Protein content of human cervical squamous cell carcinoma cells [1-302 of 6347]

Cultured human cervical squamous cell carcinoma cells were lysed whole and their proteins measured by tandem-mass-tag proteomics. The study asks how macrophage migration inhibitory factor (MIF), a pro-inflammatory cytokine often overproduced in tumours, drives inflammasome activation and macrophage recruitment in this cancer. Control cells and MIF-manipulated cells are combined here to describe the overall protein makeup of the cells.

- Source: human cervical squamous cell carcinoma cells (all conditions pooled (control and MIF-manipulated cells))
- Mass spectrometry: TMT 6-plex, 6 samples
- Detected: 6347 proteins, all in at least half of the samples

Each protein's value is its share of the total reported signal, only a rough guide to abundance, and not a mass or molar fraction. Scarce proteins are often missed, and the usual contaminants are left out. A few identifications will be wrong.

| Rank | Symbol | Amount (ppm) |
| --- | --- | --- |
| 1 | AHNAK | 7000 |
| 2 | PRKDC | 4800 |
| 3 | DYNC1H1 | 3400 |
| 4 | FLNB | 3200 |
| 5 | SPTAN1 | 2900 |
| 6 | MYH9 | 2700 |
| 7 | FLNA | 2600 |
| 8 | FASN | 2600 |
| 9 | IQGAP1 | 2400 |
| 10 | HSPD1 | 2400 |
| 11 | GAPDH | 2400 |
| 12 | CLTC | 2300 |
| 13 | GCN1 | 2100 |
| 14 | UBR4 | 2100 |
| 15 | HUWE1 | 1900 |
| 16 | TKT | 1800 |
| 17 | MYOF | 1800 |
| 18 | PRPF8 | 1800 |
| 19 | EEF2 | 1700 |
| 20 | SNRNP200 | 1700 |
| 21 | LRPPRC | 1700 |
| 22 | ACLY | 1600 |
| 23 | H4C1 | 1500 |
| 24 | TLN1 | 1500 |
| 25 | SYNE2 | 1400 |
| 26 | KRT8 | 1400 |
| 27 | TPR | 1400 |
| 28 | KRT7 | 1400 |
| 29 | DDB1 | 1300 |
| 30 | PARP1 | 1300 |
| 31 | EPRS1 | 1300 |
| 32 | ACTN4 | 1300 |
| 33 | VCL | 1300 |
| 34 | SMC1A | 1300 |
| 35 | CAND1 | 1300 |
| 36 | MKI67 | 1300 |
| 37 | KTN1 | 1300 |
| 38 | MTHFD1 | 1300 |
| 39 | PGK1 | 1300 |
| 40 | PPL | 1200 |
| 41 | DHX9 | 1200 |
| 42 | GPI | 1200 |
| 43 | LMNA | 1200 |
| 44 | XRCC5 | 1200 |
| 45 | HSP90B1 | 1200 |
| 46 | P4HB | 1200 |
| 47 | UBA1 | 1200 |
| 48 | ENO1 | 1200 |
| 49 | PDIA3 | 1200 |
| 50 | CCT5 | 1200 |
| 51 | HSP90AA1 | 1200 |
| 52 | ATP1A1 | 1200 |
| 53 | MAP4 | 1100 |
| 54 | STIP1 | 1100 |
| 55 | AARS1 | 1100 |
| 56 | SUPT16H | 1100 |
| 57 | CCT8 | 1100 |
| 58 | IDH1 | 1100 |
| 59 | CAD | 1100 |
| 60 | HSPA9 | 1000 |
| 61 | ATP5F1B | 1000 |
| 62 | LMNB1 | 1000 |
| 63 | MDH2 | 1000 |
| 64 | MCM5 | 1000 |
| 65 | LDHA | 1000 |
| 66 | KRT18 | 1000 |
| 67 | XRCC6 | 990 |
| 68 | ANXA2 | 990 |
| 69 | SMC3 | 990 |
| 70 | ACTN1 | 990 |
| 71 | NNT | 990 |
| 72 | COPA | 990 |
| 73 | GTF2I | 980 |
| 74 | HSPA4 | 970 |
| 75 | CSE1L | 970 |
| 76 | COL12A1 | 960 |
| 77 | TARS1 | 960 |
| 78 | DDX46 | 960 |
| 79 | DIAPH1 | 950 |
| 80 | HSP90AB1 | 950 |
| 81 | ILF3 | 950 |
| 82 | ATP5F1A | 950 |
| 83 | CNOT1 | 950 |
| 84 | DDX3X | 940 |
| 85 | MCM6 | 930 |
| 86 | TPI1 | 930 |
| 87 | CCT2 | 930 |
| 88 | HNRNPM | 930 |
| 89 | EPPK1 | 930 |
| 90 | EPHX1 | 930 |
| 91 | HADHA | 920 |
| 92 | ACO2 | 920 |
| 93 | SF3B1 | 910 |
| 94 | EIF3A | 910 |
| 95 | HNRNPA2B1 | 910 |
| 96 | PLS3 | 900 |
| 97 | IARS1 | 890 |
| 98 | MCM3 | 890 |
| 99 | HSPA5 | 890 |
| 100 | CCT3 | 890 |
| 101 | MYO1C | 890 |
| 102 | ATP2A2 | 890 |
| 103 | YWHAE | 890 |
| 104 | UGGT1 | 880 |
| 105 | GOLGB1 | 880 |
| 106 | GOT2 | 880 |
| 107 | NQO1 | 880 |
| 108 | XPO1 | 880 |
| 109 | HDLBP | 870 |
| 110 | PSMD1 | 870 |
| 111 | ACTB | 870 |
| 112 | CLIP1 | 860 |
| 113 | EFTUD2 | 860 |
| 114 | IARS2 | 860 |
| 115 | MYH10 | 850 |
| 116 | TALDO1 | 850 |
| 117 | HMGCS1 | 850 |
| 118 | NCL | 840 |
| 119 | UTRN | 840 |
| 120 | EEA1 | 840 |
| 121 | HNRNPU | 830 |
| 122 | SMARCA5 | 830 |
| 123 | TCP1 | 830 |
| 124 | SMC4 | 830 |
| 125 | MCM4 | 830 |
| 126 | RIF1 | 830 |
| 127 | PC | 830 |
| 128 | SMC2 | 820 |
| 129 | CKAP5 | 820 |
| 130 | CCT7 | 820 |
| 131 | RPA1 | 820 |
| 132 | FKBP4 | 810 |
| 133 | AP2A1 | 810 |
| 134 | USP9X | 810 |
| 135 | DHX15 | 810 |
| 136 | AKR1B1 | 810 |
| 137 | ANXA6 | 810 |
| 138 | PYGL | 800 |
| 139 | RPS3 | 800 |
| 140 | LARS1 | 800 |
| 141 | RAD50 | 800 |
| 142 | ALDOA | 800 |
| 143 | MCM7 | 790 |
| 144 | HSPH1 | 790 |
| 145 | IGF2R | 790 |
| 146 | HSPA1B | 790 |
| 147 | RPL5 | 790 |
| 148 | NUP205 | 790 |
| 149 | DDX1 | 790 |
| 150 | RANBP2 | 780 |
| 151 | SF3B3 | 770 |
| 152 | HSD17B4 | 770 |
| 153 | NSUN2 | 770 |
| 154 | HNRNPUL2 | 770 |
| 155 | HYOU1 | 760 |
| 156 | ACADVL | 760 |
| 157 | NUP93 | 750 |
| 158 | CHD4 | 750 |
| 159 | AC124319.1 | 750 |
| 160 | KPNB1 | 740 |
| 161 | PDCD6IP | 740 |
| 162 | MSH2 | 740 |
| 163 | ACACA | 730 |
| 164 | SSRP1 | 730 |
| 165 | TOP1 | 730 |
| 166 | PRDX6 | 730 |
| 167 | IDH2 | 730 |
| 168 | TFRC | 730 |
| 169 | NUP210 | 730 |
| 170 | NONO | 730 |
| 171 | VPS13C | 730 |
| 172 | CCT4 | 730 |
| 173 | COPB2 | 730 |
| 174 | PSMD2 | 730 |
| 175 | SSB | 720 |
| 176 | CUL1 | 720 |
| 177 | ACTC1 | 720 |
| 178 | UPF1 | 720 |
| 179 | PRDX1 | 720 |
| 180 | LTA4H | 720 |
| 181 | TOP2A | 720 |
| 182 | AFG3L2 | 720 |
| 183 | LONP1 | 720 |
| 184 | USP7 | 720 |
| 185 | VCP | 710 |
| 186 | FANCI | 710 |
| 187 | MSN | 710 |
| 188 | NIPBL | 710 |
| 189 | RCC2 | 710 |
| 190 | IPO5 | 710 |
| 191 | SND1 | 710 |
| 192 | SMCHD1 | 710 |
| 193 | NPEPPS | 710 |
| 194 | GDA | 700 |
| 195 | YARS1 | 700 |
| 196 | FERMT2 | 690 |
| 197 | ATIC | 690 |
| 198 | NAA15 | 690 |
| 199 | SFPQ | 690 |
| 200 | OGDH | 690 |
| 201 | MDH1 | 690 |
| 202 | MCM2 | 690 |
| 203 | CCT6A | 680 |
| 204 | MATR3 | 680 |
| 205 | MTOR | 680 |
| 206 | LRBA | 680 |
| 207 | EDC4 | 680 |
| 208 | GLUD1 | 680 |
| 209 | SDHA | 680 |
| 210 | ASS1 | 680 |
| 211 | ANXA5 | 680 |
| 212 | PPIB | 680 |
| 213 | DARS1 | 680 |
| 214 | AHCY | 680 |
| 215 | POR | 680 |
| 216 | DNAJC13 | 670 |
| 217 | RACK1 | 670 |
| 218 | AQR | 670 |
| 219 | RPL10A | 670 |
| 220 | DDX21 | 660 |
| 221 | KIF5B | 660 |
| 222 | DSP | 660 |
| 223 | PCNA | 660 |
| 224 | PDS5B | 650 |
| 225 | ITPR1 | 650 |
| 226 | PNP | 650 |
| 227 | PA2G4 | 650 |
| 228 | GPD2 | 640 |
| 229 | TUFM | 640 |
| 230 | SF3B2 | 640 |
| 231 | PHGDH | 640 |
| 232 | RNPEP | 640 |
| 233 | LDHB | 640 |
| 234 | SLC3A2 | 640 |
| 235 | GOT1 | 640 |
| 236 | DDX17 | 640 |
| 237 | POLR2B | 640 |
| 238 | GDI2 | 640 |
| 239 | ASCC3 | 640 |
| 240 | MSH6 | 640 |
| 241 | RPL3 | 630 |
| 242 | EZR | 630 |
| 243 | NARS1 | 630 |
| 244 | PPA1 | 630 |
| 245 | HADHB | 630 |
| 246 | GART | 630 |
| 247 | DHX30 | 630 |
| 248 | GARS1 | 630 |
| 249 | EIF2S3 | 630 |
| 250 | ANXA1 | 630 |
| 251 | IMPDH2 | 620 |
| 252 | NCKAP1 | 620 |
| 253 | TRRAP | 620 |
| 254 | GOLGA4 | 620 |
| 255 | RARS1 | 620 |
| 256 | TOP2B | 620 |
| 257 | SPAG9 | 620 |
| 258 | PITRM1 | 620 |
| 259 | DDX5 | 620 |
| 260 | RRM1 | 610 |
| 261 | VARS1 | 610 |
| 262 | NCAPD2 | 610 |
| 263 | AHCTF1 | 610 |
| 264 | RUVBL2 | 610 |
| 265 | DCTN1 | 610 |
| 266 | UBA2 | 610 |
| 267 | SUPT5H | 610 |
| 268 | HNRNPUL1 | 610 |
| 269 | ITPR3 | 610 |
| 270 | NSF | 610 |
| 271 | BZW1 | 600 |
| 272 | PGD | 600 |
| 273 | PGAM1 | 600 |
| 274 | EIF4A1 | 600 |
| 275 | FH | 600 |
| 276 | SF3A1 | 600 |
| 277 | PDS5A | 600 |
| 278 | ACSL4 | 600 |
| 279 | NUP155 | 600 |
| 280 | PREP | 600 |
| 281 | SHMT2 | 600 |
| 282 | MAOB | 590 |
| 283 | KNTC1 | 590 |
| 284 | PFN1 | 590 |
| 285 | PSAP | 590 |
| 286 | EIF4A3 | 590 |
| 287 | ROCK2 | 590 |
| 288 | OPA1 | 590 |
| 289 | NAT10 | 590 |
| 290 | SRRM2 | 590 |
| 291 | SERPINH1 | 590 |
| 292 | COPG1 | 590 |
| 293 | RPS3A | 590 |
| 294 | RTCB | 580 |
| 295 | GMPS | 580 |
| 296 | OXCT1 | 580 |
| 297 | PDCD11 | 580 |
| 298 | CSDE1 | 580 |
| 299 | NUP160 | 580 |
| 300 | NUP98 | 580 |
| 301 | RECQL | 580 |
| 302 | ACO1 | 580 |

Large cytoskeletal and scaffold proteins such as AHNAK, filamins, spectrin, non-muscle myosin-9 and dynein heavy chain lead the list, together with DNA-PK and glycolytic enzymes. Keratins 7 and 8 fit a carcinoma of epithelial origin, and the proliferation marker Ki-67 ranks high, as expected for dividing cancer cells. Carbamoyl-phosphate synthase 1, usually a liver enzyme, ranks near the top.